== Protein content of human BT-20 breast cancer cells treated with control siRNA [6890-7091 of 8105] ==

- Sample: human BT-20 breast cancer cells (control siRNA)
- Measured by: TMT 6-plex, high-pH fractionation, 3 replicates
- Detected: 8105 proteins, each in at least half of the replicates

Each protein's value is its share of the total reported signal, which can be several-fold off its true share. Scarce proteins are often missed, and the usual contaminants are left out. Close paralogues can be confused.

6890. ABL2 (Tyrosine-protein kinase ABL2)	7.3 ppm
6891. MAPKAPK5 (MAP kinase-activated protein kinase 5)	7.3 ppm
6892. mkl1 (MKL/myocardin-like protein 1)	7.3 ppm
6893. ACTN3 (Alpha-actinin-3)	7.3 ppm
6894. CEP128 (Centrosomal protein of 128 kDa)	7.2 ppm
6895. SETMAR (Histone-lysine N-methyltransferase SETMAR)	7.2 ppm
6896. CNTROB (Centrobin)	7.2 ppm
6897. ARHGEF10 (Rho guanine nucleotide exchange factor 10)	7.2 ppm
6898. SFT2D2 (Vesicle transport protein SFT2B)	7.2 ppm
6899. TMEM186 (Transmembrane protein 186)	7.2 ppm
6900. RNF126 (E3 ubiquitin-protein ligase RNF126)	7.2 ppm
6901. HYI (Hydroxypyruvate isomerase)	7.2 ppm
6902. SYT12 (Synaptotagmin-12)	7.2 ppm
6903. EYA3 (Protein phosphatase EYA3)	7.2 ppm
6904. TSPAN9 (Tetraspanin)	7.2 ppm
6905. HIF1A (Hypoxia-inducible factor 1-alpha)	7.2 ppm
6906. AMOT (Angiomotin)	7.2 ppm
6907. TMEM62 (Transmembrane protein 62)	7.2 ppm
6908. SNX21 (Sorting nexin-21)	7.2 ppm
6909. C9orf72 (Guanine nucleotide exchange factor C9orf72)	7.2 ppm
6910. TDP2 (Tyrosyl-DNA phosphodiesterase 2)	7.2 ppm
6911. GALM (Galactose mutarotase)	7.1 ppm
6912. BICDL2 (BICD family-like cargo adapter 2)	7.1 ppm
6913. BCL6 (B-cell lymphoma 6 protein)	7.1 ppm
6914. CST6 (Cystatin-M)	7.1 ppm
6915. AKIP1 (A-kinase-interacting protein 1)	7.1 ppm
6916. PPP3CB (Serine/threonine-protein phosphatase 2B catalytic subunit beta isoform)	7.1 ppm
6917. ARV1 (Protein ARV1)	7.1 ppm
6918. BGN (Biglycan)	7.1 ppm
6919. FAM174B (Membrane protein FAM174B)	7.1 ppm
6920. WHR1 (Winged helix repair factor 1)	7.1 ppm
6921. SPINDOC (Spindlin interactor and repressor of chromatin-binding protein)	7.1 ppm
6922. ZNF480 (Zinc finger protein 480)	7.1 ppm
6923. TMEM132A (Transmembrane protein 132A)	7.1 ppm
6924. CTDSP1 (Carboxy-terminal domain RNA polymerase II polypeptide A small phosphatase 1)	7.1 ppm
6925. GMCL1 (Germ cell-less protein-like 1)	7.1 ppm
6926. F3 (Tissue factor)	7.1 ppm
6927. MARCHF7 (E3 ubiquitin-protein ligase MARCHF7)	7 ppm
6928. TMEM238 (Transmembrane protein 238)	7 ppm
6929. TCF7L2 (Transcription factor 7-like 2)	7 ppm
6930. EEIG1 (Early estrogen-induced gene 1 protein)	7 ppm
6931. M0R1G4 (Uncharacterized protein ENSP00000471857)	7 ppm
6932. IQSEC2 (IQ motif and SEC7 domain-containing protein 2)	7 ppm
6933. DIP2C (Disco-interacting protein 2 homolog C)	7 ppm
6934. CACNB3 (Voltage-dependent L-type calcium channel subunit beta-3)	7 ppm
6935. CEP89 (Centrosomal protein of 89 kDa)	7 ppm
6936. PIKFYVE (1-phosphatidylinositol 3-phosphate 5-kinase)	7 ppm
6937. ELOF1 (Transcription elongation factor 1 homolog)	7 ppm
6938. DPH1 (2-(3-amino-3-carboxypropyl)histidine synthase subunit 1)	7 ppm
6939. MGP (Matrix Gla protein)	7 ppm
6940. SLC12A8 (Solute carrier family 12 member 8)	7 ppm
6941. PROSER1 (Proline and serine-rich protein 1)	7 ppm
6942. ARHGDIB (Rho GDP-dissociation inhibitor 2)	7 ppm
6943. ARSA (Arylsulfatase A)	7 ppm
6944. HDDC2 (5'-deoxynucleotidase HDDC2)	7 ppm
6945. TMOD2 (Tropomodulin-2)	7 ppm
6946. ACAD11 (Acyl-CoA dehydrogenase family member 11)	7 ppm
6947. HOMEZ (Homeobox and leucine zipper protein Homez)	6.9 ppm
6948. TRPS1 (Zinc finger transcription factor Trps1)	6.9 ppm
6949. CENPH (Centromere protein H)	6.9 ppm
6950. CLDN4 (Claudin-4)	6.9 ppm
6951. ELF4 (ETS-related transcription factor Elf-4)	6.9 ppm
6952. PARD6A (Partitioning defective 6 homolog alpha)	6.9 ppm
6953. S100PBP (S100P-binding protein)	6.9 ppm
6954. TPRXL (Putative protein TPRXL)	6.9 ppm
6955. KXD1 (KxDL motif-containing protein 1)	6.9 ppm
6956. TCAF2 (TRPM8 channel-associated factor 2)	6.8 ppm
6957. ARAP3 (Arf-GAP with Rho-GAP domain, ANK repeat and PH domain-containing protein 3)	6.8 ppm
6958. TMEM223 (Transmembrane protein 223)	6.8 ppm
6959. FNTB (Protein farnesyltransferase subunit beta)	6.8 ppm
6960. OBI1 (ORC ubiquitin ligase 1)	6.8 ppm
6961. CTU2 (Cytoplasmic tRNA 2-thiolation protein 2)	6.8 ppm
6962. RAD51C (DNA repair protein RAD51 homolog 3)	6.8 ppm
6963. ZNF3 (Zinc finger protein 3)	6.8 ppm
6964. HFE (Hereditary hemochromatosis protein)	6.8 ppm
6965. FAM32A (Protein FAM32A)	6.8 ppm
6966. MFSD4B (Sodium-dependent glucose transporter 1)	6.8 ppm
6967. ZBED1 (E3 SUMO-protein ligase ZBED1)	6.8 ppm
6968. MROH1 (Maestro heat-like repeat-containing protein family member 1)	6.8 ppm
6969. TCEA3 (Transcription elongation factor A protein 3)	6.8 ppm
6970. PDRG1 (p53 and DNA damage-regulated protein 1)	6.8 ppm
6971. WWP1 (NEDD4-like E3 ubiquitin-protein ligase WWP1)	6.8 ppm
6972. ABCC2 (ATP-binding cassette sub-family C member 2)	6.8 ppm
6973. CHAC2 (Glutathione-specific gamma-glutamylcyclotransferase 2)	6.8 ppm
6974. PFKM (ATP-dependent 6-phosphofructokinase, muscle type)	6.8 ppm
6975. C12orf75 (Overexpressed in colon carcinoma 1 protein)	6.8 ppm
6976. FAM120B (Constitutive coactivator of peroxisome proliferator-activated receptor gamma)	6.8 ppm
6977. ZER1 (Protein zer-1 homolog)	6.7 ppm
6978. PLEKHA1 (Pleckstrin homology domain-containing family A member 1)	6.7 ppm
6979. LIPE (Hormone-sensitive lipase)	6.7 ppm
6980. RAB27B (Ras-related protein Rab-27B)	6.7 ppm
6981. ZSWIM9 (Uncharacterized protein ZSWIM9)	6.7 ppm
6982. MAGEA6 (Melanoma-associated antigen 6)	6.7 ppm
6983. LRRC41 (Leucine-rich repeat-containing protein 41)	6.7 ppm
6984. CYB561 (Cytochrome b561)	6.7 ppm
6985. GLYATL2 (Glycine N-acyltransferase-like protein 2)	6.7 ppm
6986. TMEM248 (Transmembrane protein 248)	6.7 ppm
6987. NNMT (Nicotinamide N-methyltransferase)	6.7 ppm
6988. ZNF362 (Zinc finger protein 362)	6.6 ppm
6989. RFFL (E3 ubiquitin-protein ligase rififylin)	6.6 ppm
6990. CENPM (Centromere protein M)	6.6 ppm
6991. BTBD10 (BTB/POZ domain-containing protein 10)	6.6 ppm
6992. SLC38A7 (Sodium-coupled neutral amino acid transporter 7)	6.6 ppm
6993. PRKAG2 (5'-AMP-activated protein kinase subunit gamma-2)	6.6 ppm
6994. HDAC11 (Histone deacetylase 11)	6.6 ppm
6995. ZNF740 (Zinc finger protein 740)	6.6 ppm
6996. PCDHA10 (Protocadherin alpha-10)	6.6 ppm
6997. POLR2F (DNA-directed RNA polymerases I, II, and III subunit RPABC2)	6.6 ppm
6998. CHMP4A (Charged multivesicular body protein 4a)	6.6 ppm
6999. ABHD17B (Alpha/beta hydrolase domain-containing protein 17B)	6.6 ppm
7000. PLEKHH3 (Pleckstrin homology domain-containing family H member 3)	6.6 ppm
7001. ZNF710 (Zinc finger protein 710)	6.6 ppm
7002. MARCHF5 (E3 ubiquitin-protein ligase MARCHF5)	6.6 ppm
7003. SIDT1 (SID1 transmembrane family member 1)	6.6 ppm
7004. HS6ST1 (Heparan-sulfate 6-O-sulfotransferase 1)	6.6 ppm
7005. TRIM39-RPP21 (Protein TRIM39-RPP21)	6.6 ppm
7006. VMA21 (Vacuolar ATPase assembly integral membrane protein VMA21)	6.5 ppm
7007. CENPK (Centromere protein K)	6.5 ppm
7008. CDT1 (DNA replication factor Cdt1)	6.5 ppm
7009. RILP (Rab-interacting lysosomal protein)	6.5 ppm
7010. MLX (Max-like protein X)	6.5 ppm
7011. PTRH1 (Peptidyl-tRNA hydrolase)	6.5 ppm
7012. SAV1 (Protein salvador homolog 1)	6.5 ppm
7013. PRSS22 (Brain-specific serine protease 4)	6.5 ppm
7014. PASK (PAS domain-containing serine/threonine-protein kinase)	6.5 ppm
7015. ZC3H3 (Zinc finger CCCH domain-containing protein 3)	6.5 ppm
7016. SBNO2 (Protein strawberry notch homolog 2)	6.5 ppm
7017. ZDBF2 (DBF4-type zinc finger-containing protein 2)	6.5 ppm
7018. SENP5 (Sentrin-specific protease 5)	6.5 ppm
7019. PRPF40B (PRP40 pre-mRNA processing factor 40 homolog B (Yeast), isoform CRA_a)	6.5 ppm
7020. BRD9 (Bromodomain-containing protein 9)	6.4 ppm
7021. CCDC126 (Coiled-coil domain-containing protein 126)	6.4 ppm
7022. MTMR10 (Myotubularin-related protein 10)	6.4 ppm
7023. BACE2 (Beta-secretase 2)	6.4 ppm
7024. TMEM267 (Transmembrane protein 267)	6.4 ppm
7025. PPP6R2 (Serine/threonine-protein phosphatase 6 regulatory subunit 2)	6.4 ppm
7026. ATXN7 (Ataxin-7)	6.4 ppm
7027. HIF1AN (Hypoxia-inducible factor 1-alpha inhibitor)	6.4 ppm
7028. GLT8D2 (Glycosyltransferase 8 domain-containing protein 2)	6.4 ppm
7029. CTIF (CBP80/20-dependent translation initiation factor)	6.4 ppm
7030. CRIM1 (Cysteine-rich motor neuron 1 protein)	6.4 ppm
7031. ARSB (Arylsulfatase B)	6.4 ppm
7032. MDP1 (Magnesium-dependent phosphatase 1)	6.4 ppm
7033. DDHD1 (Phospholipase DDHD1)	6.4 ppm
7034. SNRK (SNF-related serine/threonine-protein kinase)	6.4 ppm
7035. YIF1B (Protein YIF1B)	6.3 ppm
7036. ZNF358 (Zinc finger protein 358)	6.3 ppm
7037. PPP1R14B (Protein phosphatase 1 regulatory subunit 14B)	6.3 ppm
7038. SFXN2 (Sideroflexin-2)	6.3 ppm
7039. ZNG1B (Zinc-regulated GTPase metalloprotein activator 1B)	6.3 ppm
7040. IFIT2 (Interferon-induced protein with tetratricopeptide repeats 2)	6.3 ppm
7041. RFK (Riboflavin kinase)	6.3 ppm
7042. CLYBL (Citramalyl-CoA lyase, mitochondrial)	6.3 ppm
7043. GALNT4 (Polypeptide N-acetylgalactosaminyltransferase 4)	6.3 ppm
7044. STYK1 (Tyrosine-protein kinase STYK1)	6.3 ppm
7045. SMUG1 (Single-strand selective monofunctional uracil DNA glycosylase)	6.3 ppm
7046. RMND5B (E3 ubiquitin-protein transferase RMND5B)	6.3 ppm
7047. NFKBIE (NF-kappa-B inhibitor epsilon)	6.3 ppm
7048. IFIT3 (Interferon-induced protein with tetratricopeptide repeats 3)	6.3 ppm
7049. PBX2 (Pre-B-cell leukemia transcription factor 2)	6.2 ppm
7050. SMCR8 (Guanine nucleotide exchange protein SMCR8)	6.2 ppm
7051. TM2D1 (TM2 domain containing 1, isoform CRA_c)	6.2 ppm
7052. IL17RA (Interleukin-17 receptor A)	6.2 ppm
7053. SMARCA1 (SWI/SNF-related matrix-associated actin-dependent regulator of chromatin subfamily A member 1)	6.2 ppm
7054. KBTBD6 (Kelch repeat and BTB domain-containing protein 6)	6.2 ppm
7055. DPP8 (Dipeptidyl peptidase 8)	6.2 ppm
7056. AXIN1 (Axin-1)	6.2 ppm
7057. ZNF639 (Zinc finger protein 639)	6.2 ppm
7058. PSEN2 (Presenilin)	6.2 ppm
7059. NAGPA (N-acetylglucosamine-1-phosphodiester alpha-N-acetylglucosaminidase)	6.2 ppm
7060. CSNK1G3 (Casein kinase I isoform gamma-3)	6.2 ppm
7061. FURIN (Furin)	6.2 ppm
7062. C2CD3 (C2 domain-containing protein 3)	6.2 ppm
7063. ZNF187 (Zinc finger and SCAN domain-containing protein 26)	6.2 ppm
7064. RAD54L2 (Helicase ARIP4)	6.2 ppm
7065. PXK (PX domain-containing protein kinase-like protein)	6.2 ppm
7066. RBMS2 (RNA-binding motif, single-stranded-interacting protein 2)	6.2 ppm
7067. PIGB (GPI mannosyltransferase 3)	6.2 ppm
7068. BRF1 (Transcription factor IIIB 90 kDa subunit)	6.1 ppm
7069. CEACAM1 (Cell adhesion molecule CEACAM1)	6.1 ppm
7070. CHKA (Choline kinase alpha)	6.1 ppm
7071. DNMT3B (DNA (cytosine-5)-methyltransferase 3B)	6.1 ppm
7072. SMARCD3 (SWI/SNF-related matrix-associated actin-dependent regulator of chromatin subfamily D member 3)	6.1 ppm
7073. NOL4L (Nucleolar protein 4-like)	6.1 ppm
7074. DCAKD (Dephospho-CoA kinase domain-containing protein)	6.1 ppm
7075. CD99L2 (CD99 antigen-like protein 2)	6.1 ppm
7076. SETD1B (Histone-lysine N-methyltransferase SETD1B)	6.1 ppm
7077. RPS6KB2 (Ribosomal protein S6 kinase beta-2)	6.1 ppm
7078. MAGEA12 (Melanoma-associated antigen 12)	6.1 ppm
7079. FADD (FAS-associated death domain protein)	6.1 ppm
7080. EIF4EBP1 (Eukaryotic translation initiation factor 4E-binding protein 1)	6.1 ppm
7081. POC5 (Centrosomal protein POC5)	6.1 ppm
7082. PLCD1 (1-phosphatidylinositol 4,5-bisphosphate phosphodiesterase delta-1)	6.1 ppm
7083. WDFY2 (WD repeat and FYVE domain-containing protein 2)	6.1 ppm
7084. C1orf122 (Uncharacterized protein C1orf122)	6 ppm
7085. TRMT11 (tRNA (guanine(10)-N(2))-methyltransferase TRMT11)	6 ppm
7086. JUND (Transcription factor JunD)	6 ppm
7087. BTN3A1 (Butyrophilin subfamily 3 member A1)	6 ppm
7088. NAA20 (N-alpha-acetyltransferase 20)	6 ppm
7089. LRRC45 (Leucine-rich repeat-containing protein 45)	6 ppm
7090. SULT1A4 (Sulfotransferase 1A4)	6 ppm
7091. CDC34 (Ubiquitin-conjugating enzyme E2 R1)	6 ppm